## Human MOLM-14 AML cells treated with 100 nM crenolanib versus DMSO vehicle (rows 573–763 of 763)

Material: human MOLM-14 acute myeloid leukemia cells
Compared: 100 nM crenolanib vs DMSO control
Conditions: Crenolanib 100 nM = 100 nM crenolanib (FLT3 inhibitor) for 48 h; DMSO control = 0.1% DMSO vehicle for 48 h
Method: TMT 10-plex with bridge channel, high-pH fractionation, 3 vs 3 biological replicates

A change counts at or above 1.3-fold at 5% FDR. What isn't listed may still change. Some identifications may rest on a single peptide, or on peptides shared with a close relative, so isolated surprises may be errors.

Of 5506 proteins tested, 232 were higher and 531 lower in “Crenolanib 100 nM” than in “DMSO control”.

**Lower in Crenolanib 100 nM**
NUF2 – Kinetochore protein Nuf2 | 1.4-fold, 3/3 agree
ACACA – Acetyl-CoA carboxylase 1 | 1.4-fold, 3/3 agree
PUM1 – Pumilio homolog 1 | 1.4-fold, 3/3 agree
MRPL14 – Large ribosomal subunit protein uL14m | 1.4-fold, 3/3 agree
HLA-C – HLA class I histocompatibility antigen, C alpha chain | 1.4-fold, 3/3 agree
CLPTM1 – Putative lipid scramblase CLPTM1 | 1.4-fold, 3/3 agree
ZBTB8OS – Protein archease | 1.4-fold, 3/3 agree
MRPL16 – Large ribosomal subunit protein uL16m | 1.4-fold, 3/3 agree
RIOK1 – Serine/threonine-protein kinase RIO1 | 1.4-fold, 3/3 agree
EIF4G3 – Eukaryotic translation initiation factor 4 gamma 3 | 1.4-fold, 3/3 agree
ERF – ETS domain-containing transcription factor ERF | 1.4-fold, 3/3 agree
PQBP1 – Polyglutamine-binding protein 1 | 1.4-fold, 3/3 agree
SRPK1 – SRSF protein kinase 1 | 1.4-fold, 3/3 agree
NCDN – Neurochondrin | 1.4-fold, 3/3 agree
HLA-E – HLA class I histocompatibility antigen, alpha chain E | 1.4-fold, 3/3 agree
SRFBP1 – Serum response factor-binding protein 1 | 1.4-fold, 3/3 agree
POLA2 – DNA polymerase alpha subunit B | 1.4-fold, 3/3 agree
COX15 – Heme A synthase COX15 | 1.4-fold, 3/3 agree
METTL2A – tRNA N(3)-cytidine methyltransferase METTL2A | 1.4-fold, 3/3 agree
ZFP36L2 – mRNA decay activator protein ZFP36L2 | 1.4-fold, 3/3 agree
NCK2 – Cytoplasmic protein NCK2 | 1.4-fold, 3/3 agree
MRC2 – C-type mannose receptor 2 | 1.4-fold, 3/3 agree
BSDC1 – BSD domain-containing protein 1 | 1.4-fold, 3/3 agree
PCNA – Proliferating cell nuclear antigen | 1.4-fold, 3/3 agree
GINS1 – DNA replication complex GINS protein PSF1 | 1.4-fold, 3/3 agree
NOP16 – Nucleolar protein 16 | 1.4-fold, 3/3 agree
MYD88 – Myeloid differentiation primary response protein MyD88 | 1.4-fold, 3/3 agree
N4BP1 – NEDD4-binding protein 1 | 1.4-fold, 3/3 agree
DNAJB12 – DnaJ homolog subfamily B member 12 | 1.4-fold, 3/3 agree
PDLIM2 – PDZ and LIM domain protein 2 | 1.4-fold, 3/3 agree
ADAM17 – Disintegrin and metalloproteinase domain-containing protein 17 | 1.4-fold, 3/3 agree
SETD2 – Histone-lysine N-methyltransferase SETD2 | 1.4-fold, 3/3 agree
CDC45 – Cell division control protein 45 homolog | 1.4-fold, 3/3 agree
JPT2 – Jupiter microtubule associated homolog 2 | 1.4-fold, 3/3 agree
PSME3IP1 – PSME3-interacting protein | 1.4-fold, 3/3 agree
QRSL1 – Glutamyl-tRNA(Gln) amidotransferase subunit A, mitochondrial | 1.4-fold, 3/3 agree
FBXL6 – F-box/LRR-repeat protein 6 | 1.4-fold, 3/3 agree
CFAP298 – Cilia- and flagella-associated protein 298 | 1.4-fold, 3/3 agree
WDR46 – WD repeat-containing protein 46 | 1.4-fold, 3/3 agree
SKA2 – Spindle and kinetochore-associated protein 2 | 1.4-fold, 3/3 agree
SATB2 – DNA-binding protein SATB2 | 1.4-fold, 3/3 agree
RPAP3 – RNA polymerase II-associated protein 3 | 1.4-fold, 3/3 agree
IL18 – Interleukin-18 | 1.4-fold, 3/3 agree
PAG1 – Phosphoprotein associated with glycosphingolipid-enriched microdomains 1 | 1.4-fold, 3/3 agree
DSCC1 – Sister chromatid cohesion protein DCC1 | 1.4-fold, 3/3 agree
DAP3 – Small ribosomal subunit protein mS29 | 1.4-fold, 3/3 agree
PDCL3 – Phosducin-like protein 3 | 1.4-fold, 3/3 agree
PTPRE – Receptor-type tyrosine-protein phosphatase epsilon | 1.4-fold, 3/3 agree
CDC5L – Cell division cycle 5-like protein | 1.4-fold, 3/3 agree
USP10 – Ubiquitin carboxyl-terminal hydrolase 10 | 1.4-fold, 3/3 agree
ENDOG – Endonuclease G, mitochondrial | 1.4-fold, 3/3 agree
IBTK – Inhibitor of Bruton tyrosine kinase | 1.4-fold, 3/3 agree
SSNA1 – Microtubule nucleation factor SSNA1 | 1.4-fold, 3/3 agree
TFB2M – Dimethyladenosine transferase 2, mitochondrial | 1.4-fold, 3/3 agree
SPAG5 – Sperm-associated antigen 5 | 1.4-fold, 3/3 agree
MRPL3 – Large ribosomal subunit protein uL3m | 1.4-fold, 3/3 agree
CIAPIN1 – Anamorsin | 1.4-fold, 3/3 agree
POLE3 – DNA polymerase epsilon subunit 3 | 1.4-fold, 3/3 agree
CD33 – Myeloid cell surface antigen CD33 | 1.4-fold, 3/3 agree
PON2 – Serum paraoxonase/arylesterase 2 | 1.4-fold, 3/3 agree
GATB – Glutamyl-tRNA(Gln) amidotransferase subunit B, mitochondrial | 1.4-fold, 3/3 agree
METTL5 – rRNA N(6)-adenosine-methyltransferase METTL5 | 1.4-fold, 3/3 agree
MATK – Megakaryocyte-associated tyrosine-protein kinase | 1.4-fold, 3/3 agree
CD53 – Leukocyte surface antigen CD53 | 1.4-fold, 3/3 agree
JUNB – Transcription factor JunB | 1.4-fold, 3/3 agree
GINS3 – DNA replication complex GINS protein PSF3 | 1.4-fold, 3/3 agree
LMBRD2 – G-protein coupled receptor-associated protein LMBRD2 | 1.4-fold, 3/3 agree
GPATCH1 – G patch domain-containing protein 1 | 1.4-fold, 3/3 agree
SETDB1 – Histone-lysine N-methyltransferase SETDB1 | 1.4-fold, 3/3 agree
SREK1 – Splicing regulatory glutamine/lysine-rich protein 1 | 1.4-fold, 3/3 agree
UAP1 – UDP-N-acetylhexosamine pyrophosphorylase | 1.4-fold, 3/3 agree
GAS6 – Growth arrest-specific protein 6 | 1.4-fold, 3/3 agree
STRN3 – Striatin-3 | 1.4-fold, 3/3 agree
ERAL1 – GTPase Era, mitochondrial | 1.4-fold, 3/3 agree
STX8 – Syntaxin-8 | 1.4-fold, 3/3 agree
PRIM2 – DNA primase large subunit | 1.4-fold, 3/3 agree
HCCS – Holocytochrome c-type synthase | 1.4-fold, 3/3 agree
MRPS9 – Small ribosomal subunit protein uS9m | 1.4-fold, 3/3 agree
SEMA4A – Semaphorin-4A | 1.4-fold, 3/3 agree
CUSTOS – Protein CUSTOS | 1.4-fold, 3/3 agree
TRMT10A – tRNA methyltransferase 10 homolog A | 1.3-fold, 3/3 agree
ANKRD17 – Ankyrin repeat domain-containing protein 17 | 1.3-fold, 3/3 agree
MTM1 – Myotubularin | 1.3-fold, 3/3 agree
PCM1 – Pericentriolar material 1 protein | 1.3-fold, 3/3 agree
PIEZO1 – Piezo-type mechanosensitive ion channel component 1 | 1.3-fold, 3/3 agree
EIF3A – Eukaryotic translation initiation factor 3 subunit A | 1.3-fold, 3/3 agree
CIAO2B – Cytosolic iron-sulfur assembly component 2B | 1.3-fold, 3/3 agree
TXLNA – Alpha-taxilin | 1.3-fold, 3/3 agree
MIEF1 – Mitochondrial ribosome and complex I assembly factor AltMIEF1 | 1.3-fold, 3/3 agree
NFYB – Nuclear transcription factor Y subunit beta | 1.3-fold, 3/3 agree
RIOK2 – Serine/threonine-protein kinase RIO2 | 1.3-fold, 3/3 agree
HDLBP – Vigilin | 1.3-fold, 3/3 agree
MPHOSPH10 – U3 small nucleolar ribonucleoprotein protein MPP10 | 1.3-fold, 3/3 agree
HEXIM1 – Protein HEXIM1 | 1.3-fold, 3/3 agree
RSRC1 – Serine/Arginine-related protein 53 | 1.3-fold, 3/3 agree
CEP85 – Centrosomal protein of 85 kDa | 1.3-fold, 3/3 agree
ELOVL5 – Very long chain fatty acid elongase 5 | 1.3-fold, 3/3 agree
ACSL4 – Long-chain-fatty-acid--CoA ligase 4 | 1.3-fold, 3/3 agree
UBR7 – Putative E3 ubiquitin-protein ligase UBR7 | 1.3-fold, 3/3 agree
ECM1 – Extracellular matrix protein 1 | 1.3-fold, 3/3 agree
TRIM27 – Zinc finger protein RFP | 1.3-fold, 3/3 agree
RETREG3 – Reticulophagy regulator 3 | 1.3-fold, 3/3 agree
TACC1 – Transforming acidic coiled-coil-containing protein 1 | 1.3-fold, 3/3 agree
GFER – FAD-linked sulfhydryl oxidase ALR | 1.3-fold, 3/3 agree
EMB – Embigin | 1.3-fold, 3/3 agree
PPP4R2 – Serine/threonine-protein phosphatase 4 regulatory subunit 2 | 1.3-fold, 3/3 agree
PDRG1 – p53 and DNA damage-regulated protein 1 | 1.3-fold, 3/3 agree
PTAR1 – Protein prenyltransferase alpha subunit repeat-containing protein 1 | 1.3-fold, 3/3 agree
CBS – Cystathionine beta-synthase | 1.3-fold, 3/3 agree
SMIM12 – Small integral membrane protein 12 | 1.3-fold, 3/3 agree
EPB41L2 – Band 4.1-like protein 2 | 1.3-fold, 3/3 agree
TFG – Protein TFG | 1.3-fold, 3/3 agree
LIG1 – DNA ligase 1 | 1.3-fold, 3/3 agree
IVNS1ABP – Influenza virus NS1A-binding protein | 1.3-fold, 3/3 agree
GTPBP10 – GTP-binding protein 10 | 1.3-fold, 3/3 agree
TTF2 – Transcription termination factor 2 | 1.3-fold, 3/3 agree
LLPH – Protein LLP homolog | 1.3-fold, 3/3 agree
KIAA1143 – Uncharacterized protein KIAA1143 | 1.3-fold, 3/3 agree
PDSS2 – All trans-polyprenyl-diphosphate synthase PDSS2 | 1.3-fold, 3/3 agree
NCAPH2 – Condensin-2 complex subunit H2 | 1.3-fold, 3/3 agree
ATXN2 – Ataxin-2 | 1.3-fold, 3/3 agree
TRIM13 – E3 ubiquitin-protein ligase TRIM13 | 1.3-fold, 3/3 agree
STAU2 – Double-stranded RNA-binding protein Staufen homolog 2 | 1.3-fold, 3/3 agree
PABPC1 – Polyadenylate-binding protein 1 | 1.3-fold, 3/3 agree
PUM2 – Pumilio homolog 2 | 1.3-fold, 3/3 agree
G3BP1 – Ras GTPase-activating protein-binding protein 1 | 1.3-fold, 3/3 agree
NAP1L1 – Nucleosome assembly protein 1-like 1 | 1.3-fold, 3/3 agree
BICD2 – Protein bicaudal D homolog 2 | 1.3-fold, 3/3 agree
ARFGAP3 – ADP-ribosylation factor GTPase-activating protein 3 | 1.3-fold, 3/3 agree
ITGB1 – Integrin beta-1 | 1.3-fold, 3/3 agree
PPP1R12C – Protein phosphatase 1 regulatory subunit 12C | 1.3-fold, 3/3 agree
CD48 – CD48 antigen | 1.3-fold, 3/3 agree
BRPF1 – Peregrin | 1.3-fold, 3/3 agree
IPO8 – Importin-8 | 1.3-fold, 3/3 agree
MTR – Methionine synthase | 1.3-fold, 3/3 agree
FKBP15 – FK506-binding protein 15 | 1.3-fold, 3/3 agree
NHEJ1 – Non-homologous end-joining factor 1 | 1.3-fold, 3/3 agree
LAIR1 – Leukocyte-associated immunoglobulin-like receptor 1 | 1.3-fold, 3/3 agree
EEF1B2 – Elongation factor 1-beta | 1.3-fold, 3/3 agree
DIP2B – Disco-interacting protein 2 homolog B | 1.3-fold, 3/3 agree
PARP2 – Poly [ADP-ribose] polymerase 2 | 1.3-fold, 3/3 agree
ITGB5 – Integrin beta-5 | 1.3-fold, 3/3 agree
MRPL33 – Large ribosomal subunit protein bL33m | 1.3-fold, 3/3 agree
ADSS2 – Adenylosuccinate synthetase isozyme 2 | 1.3-fold, 3/3 agree
POLR2I – DNA-directed RNA polymerase II subunit RPB9 | 1.3-fold, 3/3 agree
SMG8 – Nonsense-mediated mRNA decay factor SMG8 | 1.3-fold, 3/3 agree
LARP1 – La-related protein 1 | 1.3-fold, 3/3 agree
FBXO4 – F-box only protein 4 | 1.3-fold, 3/3 agree
FBXO22 – F-box only protein 22 | 1.3-fold, 3/3 agree
FHOD1 – FH1/FH2 domain-containing protein 1 | 1.3-fold, 3/3 agree
PLPPR3 – Phospholipid phosphatase-related protein type 3 | 1.3-fold, 3/3 agree
MRPS28 – Small ribosomal subunit protein bS1m | 1.3-fold, 3/3 agree
ZNF24 – Zinc finger protein 24 | 1.3-fold, 3/3 agree
MYB – Transcriptional activator Myb | 1.3-fold, 3/3 agree
KIFC1 – Kinesin-like protein KIFC1 | 1.3-fold, 3/3 agree
MRPS34 – Small ribosomal subunit protein mS34 | 1.3-fold, 3/3 agree
PLCG1 – 1-phosphatidylinositol 4,5-bisphosphate phosphodiesterase gamma-1 | 1.3-fold, 3/3 agree
MAD2L1 – Mitotic spindle assembly checkpoint protein MAD2A | 1.3-fold, 3/3 agree
NDUFAF2 – NADH dehydrogenase [ubiquinone] 1 alpha subcomplex assembly factor 2 | 1.3-fold, 3/3 agree
PBX3 – Pre-B-cell leukemia transcription factor 3 | 1.3-fold, 3/3 agree
PSMC3IP – Homologous-pairing protein 2 homolog | 1.3-fold, 3/3 agree
BAG6 – Large proline-rich protein BAG6 | 1.3-fold, 3/3 agree
HAUS6 – HAUS augmin-like complex subunit 6 | 1.3-fold, 3/3 agree
TRIT1 – tRNA dimethylallyltransferase | 1.3-fold, 3/3 agree
MRPS14 – Small ribosomal subunit protein uS14m | 1.3-fold, 3/3 agree
CSRP3 – Cysteine and glycine-rich protein 3 | 1.3-fold, 3/3 agree
SLC35B2 – Adenosine 3'-phospho 5'-phosphosulfate transporter 1 | 1.3-fold, 3/3 agree
BCAP31 – B-cell receptor-associated protein 31 | 1.3-fold, 3/3 agree
CXorf38 – Uncharacterized protein CXorf38 | 1.3-fold, 3/3 agree
ERCC6L – DNA excision repair protein ERCC-6-like | 1.3-fold, 3/3 agree
MRPL49 – Large ribosomal subunit protein mL49 | 1.3-fold, 3/3 agree
TNKS1BP1 – 182 kDa tankyrase-1-binding protein | 1.3-fold, 3/3 agree
DNAJA1 – DnaJ homolog subfamily A member 1 | 1.3-fold, 3/3 agree
EIF4B – Eukaryotic translation initiation factor 4B | 1.3-fold, 3/3 agree
ATOX1 – Copper transport protein ATOX1 | 1.3-fold, 3/3 agree
MRPS31 – Small ribosomal subunit protein mS31 | 1.3-fold, 3/3 agree
NOP14 – Nucleolar protein 14 | 1.3-fold, 3/3 agree
STEAP3 – Metalloreductase STEAP3 | 1.3-fold, 3/3 agree
MRPS15 – Small ribosomal subunit protein uS15m | 1.3-fold, 3/3 agree
CCDC117 – Coiled-coil domain-containing protein 117 | 1.3-fold, 3/3 agree
HAT1 – Histone acetyltransferase type B catalytic subunit | 1.3-fold, 3/3 agree
AKAP10 – A-kinase anchor protein 10, mitochondrial | 1.3-fold, 3/3 agree
MTO1 – 5-taurinomethyluridine-[tRNA] synthase subunit MTO1, mitochondrial | 1.3-fold, 3/3 agree
GBA1 – Lysosomal acid glucosylceramidase | 1.3-fold, 3/3 agree
JTB – Protein JTB | 1.3-fold, 3/3 agree
KDM3B – Lysine-specific demethylase 3B | 1.3-fold, 3/3 agree
KIF4A – Chromosome-associated kinesin KIF4A | 1.3-fold, 3/3 agree
PSMF1 – Proteasome inhibitor PI31 subunit | 1.3-fold, 3/3 agree
ADD2 – Beta-adducin | 1.3-fold, 3/3 agree
CLCC1 – Chloride channel CLIC-like protein 1 | 1.3-fold, 3/3 agree
ATL2 – Atlastin-2 | 1.3-fold, 3/3 agree